## Proteome of Acidithiobacillus caldus cells from continuous planktonic culture [1-238 of 476]

Acidithiobacillus caldus is an acid-loving, moderately thermophilic bacterium that gains energy by oxidizing reduced inorganic sulfur compounds and fixes carbon dioxide. It is one of the microbes used in biomining, where it removes sulfur compounds that build up on metal sulfide minerals during bioleaching. Here cells were kept in exponential growth in a continuously fed planktonic culture at 38 °C and pH 2.0, with potassium tetrathionate as the electron donor, and their total protein was analysed by shotgun mass spectrometry.

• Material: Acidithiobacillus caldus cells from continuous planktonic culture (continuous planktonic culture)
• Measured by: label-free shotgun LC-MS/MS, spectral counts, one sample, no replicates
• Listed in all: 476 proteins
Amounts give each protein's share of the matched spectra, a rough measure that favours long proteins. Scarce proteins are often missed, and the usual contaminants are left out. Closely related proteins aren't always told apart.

1. groEL, Chaperonin GroEL: 6.4%
2. BAE27_08655, Porin: 3.4%
3. BAE30_14305, Pyridine nucleotide-disulfide oxidoreductase: 1.8%
4. BAE27_14750, Fructose-1,6-bisphosphate aldolase: 1.8%
5. BAE30_15230, Thiosulfohydrolase SoxB: 1.8%
6. tuf, Elongation factor Tu: 1.7%
7. BAE30_14300, fructose-bisphosphate aldolase: 1.5%
8. dnaK, Chaperone protein DnaK: 1.5%
9. BAE27_14210, Sulfide-quinone reductase: 1.3%
10. BAE27_13435, Phosphate acetyltransferase: 1.2%
11. BAE27_06535, DNA-binding protein HU: 0.98%
12. cbbL, Ribulose bisphosphate carboxylase large chain: 0.84%
13. BAE30_09820, OmpA-like domain-containing protein: 0.79%
14. groES, Co-chaperonin GroES: 0.78%
15. BAE27_13410, Alpha-glucan phosphorylase: 0.78%
16. fusA, Elongation factor G: 0.76%
17. hdrA, Heterodisulfide reductase subunit A: 0.74%
18. rpoB, DNA-directed RNA polymerase subunit beta: 0.74%
19. BAE27_14770, Transketolase: 0.73%
20. BAE27_14765, Type I glyceraldehyde-3-phosphate dehydrogenase: 0.73%
21. rpoC, DNA-directed RNA polymerase subunit beta': 0.71%
22. BAE27_10680, Carboxysome shell protein: 0.7%
23. BAE27_09495, SoxAX cytochrome complex subunit A: 0.7%
24. BAE27_00465, superoxide dismutase: 0.7%
25. BAE27_00995, Heterodisulfide reductase subunit B: 0.66%
26. BAE27_15790, Uncharacterized protein: 0.65%
27. BAE27_00580, Pilus assembly protein FimV: 0.63%
28. clpB, Chaperone protein ClpB: 0.61%
29. BAE30_09295, Fimbrial protein: 0.61%
30. BAE27_08340, Phosphoribulokinase: 0.56%
31. gcvH, Glycine cleavage system H protein: 0.56%
32. BAE30_05410, peptidylprolyl isomerase: 0.56%
33. atpA, ATP synthase subunit alpha: 0.55%
34. BAE30_14295, Pyruvate kinase: 0.53%
35. metE, 5-methyltetrahydropteroyltriglutamate--homocysteine methyltransferase: 0.53%
36. BAE27_06585, 30S ribosomal protein S1: 0.53%
37. BAE27_10560, Uncharacterized protein: 0.51%
38. BAE30_07915, Pyridine nucleotide-disulfide oxidoreductase: 0.48%
39. atpD, ATP synthase subunit beta: 0.46%
40. BAE27_10175, Peroxiredoxin: 0.45%
41. BAE27_11610, Probable periplasmic serine endoprotease DegP-like: 0.45%
42. BAE27_09470, Thiosulfate oxidation carrier complex protein SoxZ: 0.45%
43. BAE27_07900, Lipoprotein: 0.43%
44. BAE27_12030, Heat-shock protein Hsp20: 0.43%
45. BAE27_03050, Heterodisulfide reductase subunit C: 0.43%
46. BAE27_08715, Cold-shock protein: 0.41%
47. BAE27_09460, DUF302 domain-containing protein: 0.41%
48. pgk, Phosphoglycerate kinase: 0.4%
49. BAE30_14310, Phosphofructokinase: 0.4%
50. BAE27_11745, Uncharacterized protein: 0.38%
51. rplL, Large ribosomal subunit protein bL12: 0.38%
52. rplI, Large ribosomal subunit protein bL9: 0.36%
53. BAE27_10425, Rubrerythrin: 0.36%
54. rpoA, DNA-directed RNA polymerase subunit alpha: 0.35%
55. grpE, Protein GrpE: 0.33%
56. lon, Lon protease: 0.33%
57. rho, Transcription termination factor Rho: 0.33%
58. BAE27_04575, Porin: 0.33%
59. ilvC, Ketol-acid reductoisomerase (NADP(+)): 0.31%
60. BAE27_09435, Uncharacterized protein: 0.31%
61. BAE30_14745, Uncharacterized protein: 0.31%
62. BAE30_06745, Disulfide reductase: 0.31%
63. BAE27_10160, Phosphate-binding protein PstS: 0.31%
64. hscA, Chaperone protein HscA homolog: 0.3%
65. BAE27_00950, Uncharacterized protein: 0.3%
66. BAE27_00955, Formate dehydrogenase: 0.3%
67. BAE27_08040, Uncharacterized protein: 0.3%
68. soxYF, Sulfur oxidation protein SoxY: 0.28%
69. rne, Ribonuclease E: 0.28%
70. pepA, Probable cytosol aminopeptidase: 0.28%
71. BAE27_09490, Sulfur oxidation c-type cytochrome SoxX: 0.28%
72. BAE27_07260, OmpA-like domain-containing protein: 0.26%
73. ilvE, Branched-chain-amino-acid aminotransferase: 0.26%
74. BAE27_12155, NAD(P)H dehydrogenase (quinone): 0.26%
75. BAE27_00715, Outer membrane protein assembly factor BamC: 0.26%
76. BAE27_13285, Peptidyl-prolyl cis-trans isomerase: 0.26%
77. tsf, Elongation factor Ts: 0.26%
78. tetH, TetH: 0.26%
79. BAE27_10445, Thioredoxin: 0.25%
80. BAE27_10645, Thioredoxin peroxidase: 0.25%
81. infB, Translation initiation factor IF-2: 0.25%
82. BAE27_03005, Membrane protein involved in aromatic hydrocarbon degradation: 0.25%
83. tolB, Tol-Pal system protein TolB: 0.25%
84. BAE27_00360, Uncharacterized protein: 0.25%
85. tig, Trigger factor: 0.25%
86. BAE27_00980, Preprotein translocase subunit TatC: 0.25%
87. BAE27_15625, Phage shock protein A: 0.25%
88. argG, Argininosuccinate synthase: 0.25%
89. BAE30_15030, Flagellar protein FliL: 0.23%
90. dapD, 2,3,4,5-tetrahydropyridine-2,6-dicarboxylate N-succinyltransferase: 0.23%
91. iscS, Cysteine desulfurase IscS: 0.23%
92. hfq, RNA-binding protein Hfq: 0.23%
93. pal, Peptidoglycan-associated lipoprotein: 0.23%
94. cbbS, Ribulose bisphosphate carboxylase small subunit: 0.22%
95. BAE27_11860, Conjugal transfer protein TraT: 0.22%
96. BAE27_03055, Uncharacterized protein: 0.22%
97. frr, Ribosome-recycling factor: 0.22%
98. BAE30_04520, serine-type D-Ala-D-Ala carboxypeptidase: 0.22%
99. B1A4M3, Type I restriction-modification system M-subunit-like protein: 0.22%
100. BAE27_14375, Alkyl hydroperoxide reductase: 0.22%
101. BAE27_14585, Glutamate synthase large subunit: 0.22%
102. aspS, Aspartate--tRNA(Asp/Asn) ligase: 0.22%
103. BAE27_06605, 3-deoxy-7-phosphoheptulonate synthase: 0.22%
104. fbp, Fructose-1,6-bisphosphatase class 1: 0.22%
105. BAE27_14090, Ferritin: 0.2%
106. BAE27_10010, Thioredoxin: 0.2%
107. pnp, Polyribonucleotide nucleotidyltransferase: 0.2%
108. proA, Gamma-glutamyl phosphate reductase: 0.2%
109. BAE30_06390, Phosphoenolpyruvate synthase: 0.2%
110. BAE27_09125, NAD-dependent dehydratase: 0.2%
111. BAE27_10565, Pyrrolo-quinoline quinone repeat domain-containing protein: 0.2%
112. leuA, 2-isopropylmalate synthase: 0.2%
113. BAE27_00350, Ribonucleoside-diphosphate reductase: 0.2%
114. BAE27_09550, Thiosulfate oxidation carrier complex protein SoxZ: 0.2%
115. rplB, Large ribosomal subunit protein uL2: 0.2%
116. htpG, Chaperone protein HtpG: 0.2%
117. BAE30_15660, GlutamylGlutaminyl-tRNA synthetase: 0.18%
118. BAE27_05600, Antibiotic biosynthesis monooxygenase: 0.18%
119. rplQ, Large ribosomal subunit protein bL17: 0.18%
120. BAE27_15035, Peptidoglycan-binding protein LysM: 0.18%
121. rplJ, Large ribosomal subunit protein uL10: 0.18%
122. BAE27_00820, Phospholipid-binding protein: 0.18%
123. rpsG, Small ribosomal subunit protein uS7: 0.18%
124. BAE30_08160, Transporter: 0.18%
125. BAE27_10685, Carboxysome shell carbonic anhydrase: 0.18%
126. BAE30_07345, Formate dehydrogenase: 0.18%
127. surA, Chaperone SurA: 0.18%
128. hslU, ATP-dependent protease ATPase subunit HslU: 0.18%
129. BAE27_04910, General stress protein: 0.18%
130. hemL, Glutamate-1-semialdehyde 2,1-aminomutase: 0.18%
131. BAE27_09100, Dihydrolipoyl dehydrogenase: 0.18%
132. BAE30_15765, CBS domain-containing protein: 0.18%
133. BAE27_02835, Probable periplasmic serine endoprotease DegP-like: 0.17%
134. BAE27_10550, DUF302 domain-containing protein: 0.17%
135. greA, Transcription elongation factor GreA: 0.17%
136. BAE27_04895, Chemotaxis protein: 0.17%
137. BAE30_15020, diguanylate cyclase: 0.17%
138. BAE27_09410, Uncharacterized protein: 0.17%
139. BAE27_11760, Acriflavin resistance protein: 0.17%
140. purA, Adenylosuccinate synthetase: 0.17%
141. BAE27_06965, Uncharacterized protein: 0.17%
142. polA, DNA polymerase I: 0.17%
143. BAE27_05645, YtxH domain-containing protein: 0.17%
144. rpsC, Small ribosomal subunit protein uS3: 0.17%
145. ftsH, ATP-dependent zinc metalloprotease FtsH: 0.17%
146. BAE27_12765, Thioredoxin: 0.17%
147. BAE27_15870, Pyridine nucleotide-disulfide oxidoreductase: 0.17%
148. BAE27_11640, diguanylate cyclase: 0.17%
149. nusA, Transcription termination/antitermination protein NusA: 0.17%
150. BAE30_03725, Transketolase: 0.17%
151. eno, Enolase: 0.15%
152. BAE27_01465, Single-stranded DNA-binding protein: 0.15%
153. efp, Elongation factor P: 0.15%
154. BAE27_02405, Uncharacterized protein: 0.15%
155. BAE30_11645, Probable Fe(2+)-trafficking protein: 0.15%
156. BAE27_12450, Pyruvate dehydrogenase: 0.15%
157. BAE27_11755, Efflux transporter periplasmic adaptor subunit: 0.15%
158. BAE27_02320, AAA domain-containing protein: 0.15%
159. BAE27_13595, Iron-sulfur cluster assembly scaffold protein IscU: 0.15%
160. BAE27_09830, Iron-sulfur cluster insertion protein ErpA: 0.15%
161. rpsE, Small ribosomal subunit protein uS5: 0.15%
162. atpF, ATP synthase subunit b: 0.15%
163. rplE, Large ribosomal subunit protein uL5: 0.15%
164. BAE27_00515, 3-oxoacyl-[acyl-carrier-protein] synthase 2: 0.15%
165. proS, Proline--tRNA ligase: 0.15%
166. pdo, Persulfide dioxygenase: 0.15%
167. BAE27_14540, Pilus assembly protein PilM: 0.15%
168. thrS, Threonine--tRNA ligase: 0.15%
169. rplR, Large ribosomal subunit protein uL18: 0.13%
170. BAE27_09565, Thiosulfohydrolase SoxB: 0.13%
171. BAE27_14775, Fructose-1,6-bisphosphatase: 0.13%
172. BAE27_14515, Acetolactate synthase: 0.13%
173. bamA, Outer membrane protein assembly factor BamA: 0.13%
174. BAE27_10760, Thiol:disulfide interchange protein: 0.13%
175. BAE30_13115, Type IV-A pilus assembly ATPase PilB: 0.13%
176. BAE30_13865, Periplasmic heavy metal sensor: 0.13%
177. argB, Acetylglutamate kinase: 0.13%
178. BAE27_13305, Ornithine carbamoyltransferase: 0.13%
179. BAE27_09525, Phosphonate ABC transporter substrate-binding protein: 0.13%
180. rpsK, Small ribosomal subunit protein uS11: 0.13%
181. BAE27_11955, GTP-binding protein: 0.13%
182. BAE27_09945, phosphoglucomutase (alpha-D-glucose-1,6-bisphosphate-dependent): 0.13%
183. rpsD, Small ribosomal subunit protein uS4: 0.13%
184. hisD, Histidinol dehydrogenase: 0.13%
185. hisA, 1-(5-phosphoribosyl)-5-[(5-phosphoribosylamino)methylideneamino] imidazole-4-carboxamide isomerase: 0.13%
186. BAE27_07585, Alpha-1,4 glucan phosphorylase: 0.13%
187. BAE27_15855, Twitching motility protein PilT: 0.13%
188. rplA, Large ribosomal subunit protein uL1: 0.13%
189. BAE27_12445, Pyruvate dehydrogenase: 0.13%
190. BAE27_13705, Formate dehydrogenase: 0.13%
191. BAE27_15075, Pyridine nucleotide-disulfide oxidoreductase: 0.13%
192. gyrB, DNA gyrase subunit B: 0.13%
193. BAE27_15010, Transcriptional regulator: 0.13%
194. deaD, ATP-dependent RNA helicase DeaD: 0.13%
195. BAE27_10005, Probable periplasmic serine endoprotease DegP-like: 0.12%
196. clpP, ATP-dependent Clp protease proteolytic subunit: 0.12%
197. glyA, Serine hydroxymethyltransferase: 0.12%
198. rpiA, Ribose-5-phosphate isomerase A: 0.12%
199. acpP, Acyl carrier protein: 0.12%
200. BAE27_13270, Enoyl-[acyl-carrier-protein] reductase: 0.12%
201. rpsF, Small ribosomal subunit protein bS6: 0.12%
202. BAE27_15515, Carboxymethylenebutenolidase: 0.12%
203. BAE27_15605, Ferritin: 0.12%
204. BAE27_01000, Uncharacterized protein: 0.12%
205. BAE27_00975, Sulfurtransferase: 0.12%
206. BAE27_07920, Uncharacterized protein: 0.12%
207. BAE27_06520, Peptidylprolyl isomerase: 0.12%
208. BAE27_14520, DNA mismatch repair protein MutS: 0.12%
209. BAE27_13910, Oxidoreductase: 0.12%
210. rplK, Large ribosomal subunit protein uL11: 0.12%
211. BAE27_11830, Biotin carboxylase: 0.12%
212. BAE30_07450, Preprotein translocase subunit SecA: 0.12%
213. cpoB, Cell division coordinator CpoB: 0.12%
214. carB, Carbamoyl phosphate synthase large chain: 0.12%
215. tal, Transaldolase: 0.12%
216. pmbA, Metalloprotease PmbA: 0.12%
217. bipA, Large ribosomal subunit assembly factor BipA: 0.12%
218. BAE27_10555, Porin: 0.12%
219. BAE27_12750, Malate dehydrogenase: 0.12%
220. BAE27_13545, Phosphate-specific transport system accessory protein PhoU: 0.12%
221. alaS, Alanine--tRNA ligase: 0.12%
222. hscB, Co-chaperone protein HscB homolog: 0.12%
223. gatB, Aspartyl/glutamyl-tRNA(Asn/Gln) amidotransferase subunit B: 0.12%
224. BAE27_12665, NADH-dependent flavin oxidoreductase: 0.12%
225. BAE27_15065, Septum site-determining protein MinD: 0.12%
226. leuS, Leucine--tRNA ligase: 0.12%
227. BAE27_15630, Heavy metal-binding domain-containing protein: 0.12%
228. rpsB, Small ribosomal subunit protein uS2: 0.099%
229. rpsP, Small ribosomal subunit protein bS16: 0.099%
230. rplD, Large ribosomal subunit protein uL4: 0.099%
231. zwf, Glucose-6-phosphate 1-dehydrogenase: 0.099%
232. rplF, Large ribosomal subunit protein uL6: 0.099%
233. rplN, Large ribosomal subunit protein uL14: 0.099%
234. rplP, Large ribosomal subunit protein uL16: 0.099%
235. BAE27_14015, DUF1641 domain-containing protein: 0.099%
236. BAE27_04915, Signal peptide peptidase SppA: 0.099%
237. BAE27_04020, ABC transporter substrate-binding protein: 0.099%
238. BAE27_12150, Lipid/polyisoprenoid-binding YceI-like domain-containing protein: 0.099%

Besides chaperones and translation factors, the most abundant proteins include the sulfur-oxidation machinery: thiosulfohydrolase SoxB, SoxAX and SoxZ of the Sox system, sulfide-quinone reductase, and subunits of the heterodisulfide reductase-like complex that acidithiobacilli use to oxidize sulfur. Carbon fixation is also well represented, with the RuBisCO large chain, a carboxysome shell protein and phosphoribulokinase, as expected for an autotroph growing without an organic carbon source.